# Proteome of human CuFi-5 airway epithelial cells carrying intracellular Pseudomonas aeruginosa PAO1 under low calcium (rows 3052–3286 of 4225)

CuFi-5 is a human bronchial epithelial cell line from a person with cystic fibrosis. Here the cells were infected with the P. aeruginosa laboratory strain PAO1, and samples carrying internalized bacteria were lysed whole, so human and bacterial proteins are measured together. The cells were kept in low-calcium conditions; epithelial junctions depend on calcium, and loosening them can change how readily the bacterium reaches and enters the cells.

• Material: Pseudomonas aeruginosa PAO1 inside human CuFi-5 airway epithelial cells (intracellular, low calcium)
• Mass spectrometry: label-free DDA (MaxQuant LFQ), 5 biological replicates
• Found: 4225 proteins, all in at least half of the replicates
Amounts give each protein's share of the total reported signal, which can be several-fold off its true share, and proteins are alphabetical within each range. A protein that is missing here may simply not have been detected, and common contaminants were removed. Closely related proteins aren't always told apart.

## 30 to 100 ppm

| gene name | name | organism |
| --- | --- | --- |
| AATF | Protein AATF | Homo sapiens |
| ABCF1 | ATP-binding cassette sub-family F member 1 | Homo sapiens |
| ACOX1 | Peroxisomal acyl-coenzyme A oxidase 1 | Homo sapiens |
| ADNP | Activity-dependent neuroprotector homeobox protein | Homo sapiens |
| AHCTF1 | Protein ELYS | Homo sapiens |
| AIMP2 | Aminoacyl tRNA synthase complex-interacting multifunctional protein 2 | Homo sapiens |
| ANXA3 | Annexin A3 | Homo sapiens |
| API5 | Apoptosis inhibitor 5 | Homo sapiens |
| argR | HTH-type transcriptional regulator ArgR | Pseudomonas aeruginosa |
| ARPC5 | Actin-related protein 2/3 complex subunit 5 | Homo sapiens |
| BCAS2 | Pre-mRNA-splicing factor SPF27 | Homo sapiens |
| BCL2L13 | Bcl-2-like protein 13 | Homo sapiens |
| CCDC86 | Coiled-coil domain-containing protein 86 | Homo sapiens |
| CHERP | Calcium homeostasis endoplasmic reticulum protein | Homo sapiens |
| cioA | Cyanide insensitive terminal oxidase | Pseudomonas aeruginosa |
| CLINT1 | Clathrin interactor 1 | Homo sapiens |
| CMAS | N-acylneuraminate cytidylyltransferase | Homo sapiens |
| COPG1 | Coatomer subunit gamma-1 | Homo sapiens |
| CPT2 | Carnitine O-palmitoyltransferase 2, mitochondrial | Homo sapiens |
| CTPS1 | CTP synthase 1 | Homo sapiens |
| czcB | Resistance-Nodulation-Cell Division (RND) divalent metal cation efflux membrane fusion protein CzcB | Pseudomonas aeruginosa |
| dctD | C4-dicarboxylate transport transcriptional regulatory protein DctD | Pseudomonas aeruginosa |
| DCTN1 | Dynactin subunit 1 | Homo sapiens |
| DHRS4 | Dehydrogenase/reductase SDR family member 4 | Homo sapiens |
| DPM3 | Dolichol-phosphate mannosyltransferase subunit 3 | Homo sapiens |
| dsbD1 | Thiol:disulfide interchange protein DsbD 1 | Pseudomonas aeruginosa |
| EHD2 | EH domain-containing protein 2 | Homo sapiens |
| EIF3C/EIF3CL | Eukaryotic translation initiation factor 3 subunit C | Homo sapiens |
| EIF4G2 | Eukaryotic translation initiation factor 4 gamma 2 | Homo sapiens |
| EOGT | EGF domain-specific O-linked N-acetylglucosamine transferase | Homo sapiens |
| EPPK1 | Epiplakin | Homo sapiens |
| EXOSC4 | Exosome complex component RRP41 | Homo sapiens |
| EXOSC7 | Exosome complex component RRP42 | Homo sapiens |
| FHL2 | Four and a half LIM domains protein 2 | Homo sapiens |
| gacS | histidine kinase | Pseudomonas aeruginosa |
| gdhA | Glutamate dehydrogenase | Pseudomonas aeruginosa |
| GLRX3 | Glutaredoxin-3 | Homo sapiens |
| GMPS | GMP synthase [glutamine-hydrolyzing] | Homo sapiens |
| GNAO1 | Guanine nucleotide-binding protein G(o) subunit alpha | Homo sapiens |
| GNL2 | Nucleolar GTP-binding protein 2 | Homo sapiens |
| GRWD1 | Glutamate-rich WD repeat-containing protein 1 | Homo sapiens |
| HSPH1 | Heat shock protein 105 kDa | Homo sapiens |
| hutC | Histidine utilization repressor | Pseudomonas aeruginosa |
| IARS1 | Isoleucine--tRNA ligase, cytoplasmic | Homo sapiens |
| IPO9 | Importin-9 | Homo sapiens |
| ISCU | Iron-sulfur cluster assembly enzyme ISCU | Homo sapiens |
| IST1 | IST1 homolog | Homo sapiens |
| ITM2B | Integral membrane protein 2B | Homo sapiens |
| KIF2A | Kinesin-like protein KIF2A | Homo sapiens |
| LPCAT2 | Lysophosphatidylcholine acyltransferase 2 | Homo sapiens |
| LRRFIP1 | Leucine-rich repeat flightless-interacting protein 1 | Homo sapiens |
| LTA4H | Leukotriene A-4 hydrolase | Homo sapiens |
| LYPLA1 | Acyl-protein thioesterase 1 | Homo sapiens |
| MAIP1 | m-AAA protease-interacting protein 1, mitochondrial | Homo sapiens |
| MAK16 | Protein MAK16 homolog | Homo sapiens |
| MCU | Calcium uniporter protein, mitochondrial | Homo sapiens |
| MDC1 | Mediator of DNA damage checkpoint protein 1 | Homo sapiens |
| mltG | Endolytic murein transglycosylase | Pseudomonas aeruginosa |
| MRPL54 | Large ribosomal subunit protein mL54 | Homo sapiens |
| MRPL58 | Large ribosomal subunit protein mL62 | Homo sapiens |
| MTCH1 | Mitochondrial carrier homolog 1 | Homo sapiens |
| MTPAP | Poly(A) RNA polymerase, mitochondrial | Homo sapiens |
| NFU1 | NFU1 iron-sulfur cluster scaffold homolog, mitochondrial | Homo sapiens |
| NOC4L | Nucleolar complex protein 4 homolog | Homo sapiens |
| NOL9 | Polynucleotide 5'-hydroxyl-kinase NOL9 | Homo sapiens |
| NSA2 | Ribosome biogenesis protein NSA2 homolog | Homo sapiens |
| NT5DC2 | 5'-nucleotidase domain-containing protein 2 | Homo sapiens |
| NUP54 | Nucleoporin p54 | Homo sapiens |
| ODR4 | Protein odr-4 homolog | Homo sapiens |
| PA0541 | Cytochrome c | Pseudomonas aeruginosa |
| PA0935 | Nucleoside triphosphate pyrophosphohydrolase | Pseudomonas aeruginosa |
| PA1014 | Probable glycosyl transferase | Pseudomonas aeruginosa |
| PA1043 | Collagen-like protein | Pseudomonas aeruginosa |
| PA1140 | Cupin type-2 domain-containing protein | Pseudomonas aeruginosa |
| PA1222 | Membrane-bound lytic murein transglycosylase A | Pseudomonas aeruginosa |
| PA1304 | Probable oligopeptidase | Pseudomonas aeruginosa |
| PA1825 | Transmembrane protein | Pseudomonas aeruginosa |
| PA2199 | Probable dehydrogenase | Pseudomonas aeruginosa |
| PA2407 | High-affinity zinc uptake system protein ZnuA | Pseudomonas aeruginosa |
| PA2761 | Transmembrane protein | Pseudomonas aeruginosa |
| PA2798 | Probable two-component response regulator | Pseudomonas aeruginosa |
| PA2843 | Phospho-2-dehydro-3-deoxyheptonate aldolase | Pseudomonas aeruginosa |
| PA3070 | MoxR family ATPase | Pseudomonas aeruginosa |
| PA3093 | CN hydrolase domain-containing protein | Pseudomonas aeruginosa |
| PA3234 | Cation/acetate symporter ActP | Pseudomonas aeruginosa |
| PA3256 | Probable oxidoreductase | Pseudomonas aeruginosa |
| PA3440 | SMc04008-like domain-containing protein | Pseudomonas aeruginosa |
| PA3445 | Putative aliphatic sulfonates-binding protein | Pseudomonas aeruginosa |
| PA3483 | DUF4349 domain-containing protein | Pseudomonas aeruginosa |
| PA3602 | Glutamate synthase domain-containing protein | Pseudomonas aeruginosa |
| PA3685 | tRNA threonylcarbamoyladenosine biosynthesis protein TsaB | Pseudomonas aeruginosa |
| PA3712 | Tellurite resistance TerB family protein | Pseudomonas aeruginosa |
| PA3850 | DUF1963 domain-containing protein | Pseudomonas aeruginosa |
| PA4017 | Oxidoreductase | Pseudomonas aeruginosa |
| PA4069 | dTDP-4-dehydrorhamnose reductase | Pseudomonas aeruginosa |
| PA4199 | 3-methylmercaptopropionyl-CoA dehydrogenase | Pseudomonas aeruginosa |
| PA4401 | Probable glutathione S-transferase | Pseudomonas aeruginosa |
| PA4604 | CobW C-terminal domain-containing protein | Pseudomonas aeruginosa |
| PA5062 | Polyhydroxyalkanoic acid system protein | Pseudomonas aeruginosa |
| PA5136 | Exo-alpha-sialidase | Pseudomonas aeruginosa |
| PA5502 | Lipoprotein | Pseudomonas aeruginosa |
| PANX1 | Pannexin-1 | Homo sapiens |
| PARP4 | Protein mono-ADP-ribosyltransferase PARP4 | Homo sapiens |
| PAWR | PRKC apoptosis WT1 regulator protein | Homo sapiens |
| PDLIM5 | PDZ and LIM domain protein 5 | Homo sapiens |
| PFKM | ATP-dependent 6-phosphofructokinase, muscle type | Homo sapiens |
| phhC | Aromatic-amino-acid aminotransferase | Pseudomonas aeruginosa |
| pilW | Type 4 fimbrial biogenesis protein PilW | Pseudomonas aeruginosa |
| PLAA | Phospholipase A-2-activating protein | Homo sapiens |
| PLXNB2 | Plexin-B2 | Homo sapiens |
| POLR1C | DNA-directed RNA polymerases I and III subunit RPAC1 | Homo sapiens |
| POLR1G | DNA-directed RNA polymerase I subunit RPA34 | Homo sapiens |
| POSTN | Periostin | Homo sapiens |
| potA2 | Spermidine/putrescine import ATP-binding protein PotA 2 | Pseudomonas aeruginosa |
| PPAN | Suppressor of SWI4 1 homolog | Homo sapiens |
| pqsB | 2-heptyl-4(1H)-quinolone synthase subunit PqsB | Pseudomonas aeruginosa |
| PSMB4 | Proteasome subunit beta type-4 | Homo sapiens |
| PSME1 | Proteasome activator complex subunit 1 | Homo sapiens |
| pstB | Phosphate import ATP-binding protein PstB | Pseudomonas aeruginosa |
| PWP1 | Periodic tryptophan protein 1 homolog | Homo sapiens |
| RBM3 | RNA-binding protein 3 | Homo sapiens |
| RETREG3 | Reticulophagy regulator 3 | Homo sapiens |
| rlmN | Dual-specificity RNA methyltransferase RlmN | Pseudomonas aeruginosa |
| RPA2 | Replication protein A 32 kDa subunit | Homo sapiens |
| SARS1 | Serine--tRNA ligase, cytoplasmic | Homo sapiens |
| SCCPDH | Saccharopine dehydrogenase-like oxidoreductase | Homo sapiens |
| SDF4 | 45 kDa calcium-binding protein | Homo sapiens |
| SENP3 | Sentrin-specific protease 3 | Homo sapiens |
| SFRP1 | Secreted frizzled-related protein 1 | Homo sapiens |
| SLC44A1 | Choline transporter-like protein 1 | Homo sapiens |
| SMN1 | Survival motor neuron protein | Homo sapiens |
| SOD1 | Superoxide dismutase [Cu-Zn] | Homo sapiens |
| SRC | Proto-oncogene tyrosine-protein kinase Src | Homo sapiens |
| SYNPO | Synaptopodin | Homo sapiens |
| TBL1XR1 | F-box-like/WD repeat-containing protein TBL1XR1 | Homo sapiens |
| TFPI2 | Tissue factor pathway inhibitor 2 | Homo sapiens |
| THOC2 | THO complex subunit 2 | Homo sapiens |
| THOC3 | THO complex subunit 3 | Homo sapiens |
| THOC6 | THO complex subunit 6 | Homo sapiens |
| tmk | Thymidylate kinase | Pseudomonas aeruginosa |
| TTLL12 | Tubulin--tyrosine ligase-like protein 12 | Homo sapiens |
| tyrS1 | Tyrosine--tRNA ligase 1 | Pseudomonas aeruginosa |
| UGDH | UDP-glucose 6-dehydrogenase | Homo sapiens |
| waaA | 3-deoxy-D-manno-octulosonic acid transferase | Pseudomonas aeruginosa |
| ZNF185 | Zinc finger protein 185 | Homo sapiens |
| ZW10 | Centromere/kinetochore protein zw10 homolog | Homo sapiens |
| ZYX | Zyxin | Homo sapiens |

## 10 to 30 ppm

| gene name | protein name | matched species |
| --- | --- | --- |
| ABHD10 | Palmitoyl-protein thioesterase ABHD10, mitochondrial | Homo sapiens |
| ACAA2 | 3-ketoacyl-CoA thiolase, mitochondrial | Homo sapiens |
| ADAM10 | Disintegrin and metalloproteinase domain-containing protein 10 | Homo sapiens |
| BCS1L | Mitochondrial chaperone BCS1 | Homo sapiens |
| CDKN2A/CDKN2B | Cyclin-dependent kinase inhibitor 2A | Homo sapiens |
| CELF1 | CUGBP Elav-like family member 1 | Homo sapiens |
| CLPTM1L | Lipid scramblase CLPTM1L | Homo sapiens |
| COA7 | Cytochrome c oxidase assembly factor 7 | Homo sapiens |
| CSNK2A2 | Casein kinase II subunit alpha' | Homo sapiens |
| CSTF1 | Cleavage stimulation factor subunit 1 | Homo sapiens |
| CTTN | Src substrate cortactin | Homo sapiens |
| DDX52 | Probable ATP-dependent RNA helicase DDX52 | Homo sapiens |
| DDX56 | Probable ATP-dependent RNA helicase DDX56 | Homo sapiens |
| DHRS7B | Dehydrogenase/reductase SDR family member 7B | Homo sapiens |
| ECE1 | Endothelin-converting enzyme 1 | Homo sapiens |
| EMC4 | ER membrane protein complex subunit 4 | Homo sapiens |
| ETF1 | Eukaryotic peptide chain release factor subunit 1 | Homo sapiens |
| exoS | Secreted exoenzyme S | Pseudomonas aeruginosa |
| EXOSC9 | Exosome complex component RRP45 | Homo sapiens |
| GALNT1 | Polypeptide N-acetylgalactosaminyltransferase 1 | Homo sapiens |
| GATAD2B | Transcriptional repressor p66-beta | Homo sapiens |
| GDI1 | Rab GDP dissociation inhibitor alpha | Homo sapiens |
| GGCX | Vitamin K-dependent gamma-carboxylase | Homo sapiens |
| GJA1 | Gap junction alpha-1 protein | Homo sapiens |
| gph1 | Phosphoglycolate phosphatase 1 | Pseudomonas aeruginosa |
| ILK | Scaffold protein ILK | Homo sapiens |
| INF2 | Inverted formin-2 | Homo sapiens |
| LARP1 | La-related protein 1 | Homo sapiens |
| LEMD3 | Inner nuclear membrane protein Man1 | Homo sapiens |
| LSM8 | U6 snRNA-associated Sm-like protein LSm8 | Homo sapiens |
| MFAP1 | Microfibrillar-associated protein 1 | Homo sapiens |
| MGME1 | Mitochondrial genome maintenance exonuclease 1 | Homo sapiens |
| mnmE | tRNA modification GTPase MnmE | Pseudomonas aeruginosa |
| MRPL50 | Large ribosomal subunit protein mL50 | Homo sapiens |
| MSH2 | DNA mismatch repair protein Msh2 | Homo sapiens |
| NAGA | Alpha-N-acetylgalactosaminidase | Homo sapiens |
| nnrD | Bifunctional NAD(P)H-hydrate repair enzyme | Pseudomonas aeruginosa |
| NOMO1 | BOS complex subunit NOMO1 | Homo sapiens |
| np20 | Transcriptional regulator np20 | Pseudomonas aeruginosa |
| NTPCR | Cancer-related nucleoside-triphosphatase | Homo sapiens |
| NUP188 | Nucleoporin NUP188 | Homo sapiens |
| PA0148 | Adenine deaminase | Pseudomonas aeruginosa |
| PA0473 | Probable glutathione S-transferase | Pseudomonas aeruginosa |
| PA1035 | Water stress and hypersensitive response domain-containing protein | Pseudomonas aeruginosa |
| PA1228 | Uncharacterized protein | Pseudomonas aeruginosa |
| PA2551 | Probable transcriptional regulator | Pseudomonas aeruginosa |
| PA2901 | DUF4398 domain-containing protein | Pseudomonas aeruginosa |
| PA2990 | Probable phosphodiesterase | Pseudomonas aeruginosa |
| PA3106 | Uncharacterized oxidoreductase PA3106 | Pseudomonas aeruginosa |
| PA3122 | Probable transcriptional regulator | Pseudomonas aeruginosa |
| PA3214 | ABC-type transport auxiliary lipoprotein component domain-containing protein | Pseudomonas aeruginosa |
| PA3267 | Phospholipid/glycerol acyltransferase domain-containing protein | Pseudomonas aeruginosa |
| PA3455 | Polyphosphate:AMP phosphotransferase | Pseudomonas aeruginosa |
| PA3762 | NGG1p interacting factor NIF3 | Pseudomonas aeruginosa |
| PA3895 | Probable transcriptional regulator | Pseudomonas aeruginosa |
| PA4966 | Phytase-like domain-containing protein | Pseudomonas aeruginosa |
| PA5113 | DUF3999 domain-containing protein | Pseudomonas aeruginosa |
| PA5459 | Methyltransferase type 11 domain-containing protein | Pseudomonas aeruginosa |
| PA5507 | Isochorismatase-like domain-containing protein | Pseudomonas aeruginosa |
| PDHX | Pyruvate dehydrogenase protein X component, mitochondrial | Homo sapiens |
| PGM3 | Phosphoacetylglucosamine mutase | Homo sapiens |
| PKP2 | Plakophilin-2 | Homo sapiens |
| PKP3 | Plakophilin-3 | Homo sapiens |
| PLBD2 | Putative phospholipase B-like 2 | Homo sapiens |
| pncB2 | Nicotinate phosphoribosyltransferase 2 | Pseudomonas aeruginosa |
| PPIF | Peptidyl-prolyl cis-trans isomerase F, mitochondrial | Homo sapiens |
| ppkA | non-specific serine/threonine protein kinase | Pseudomonas aeruginosa |
| PSMD5 | 26S proteasome non-ATPase regulatory subunit 5 | Homo sapiens |
| PTBP3 | Polypyrimidine tract-binding protein 3 | Homo sapiens |
| pth | Peptidyl-tRNA hydrolase | Pseudomonas aeruginosa |
| rlpA | Endolytic peptidoglycan transglycosylase RlpA | Pseudomonas aeruginosa |
| S100A13 | Protein S100-A13 | Homo sapiens |
| SART3 | Spliceosome associated factor 3, U4/U6 recycling protein | Homo sapiens |
| sbcB | Exodeoxyribonuclease I | Pseudomonas aeruginosa |
| selU | tRNA 2-selenouridine synthase | Pseudomonas aeruginosa |
| spuB | Probable glutamine synthetase | Pseudomonas aeruginosa |
| TRIP12 | E3 ubiquitin-protein ligase TRIP12 | Homo sapiens |
| tsi7 | Immune protein Tsi7 | Pseudomonas aeruginosa |
| TST | Thiosulfate sulfurtransferase | Homo sapiens |
| TXN2 | Thioredoxin, mitochondrial | Homo sapiens |
| UBE2L3 | Ubiquitin-conjugating enzyme E2 L3 | Homo sapiens |
| ubiC | Probable chorismate pyruvate-lyase | Pseudomonas aeruginosa |
| VAT1L | Synaptic vesicle membrane protein VAT-1 homolog-like | Homo sapiens |
| vgrG1a | Type VI secretion system spike protein VgrG1a | Pseudomonas aeruginosa |
| WDR3 | WD repeat-containing protein 3 | Homo sapiens |
| WDR75 | WD repeat-containing protein 75 | Homo sapiens |
| zapA | Cell division protein ZapA | Pseudomonas aeruginosa |
| ZC3H18 | Zinc finger CCCH domain-containing protein 18 | Homo sapiens |